Title: Daphnia magna Glyoxalase domain-containing protein 4 (APZ42_020708) [A0A164XBT0]

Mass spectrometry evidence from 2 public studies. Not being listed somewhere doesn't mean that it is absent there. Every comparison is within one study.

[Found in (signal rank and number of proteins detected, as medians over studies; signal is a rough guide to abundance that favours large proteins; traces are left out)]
  gut; #840 of 5000 (1 study)
  whole body; #920 of 4400 (1 study)
  whole organism; #1000 of 2300 (1 study)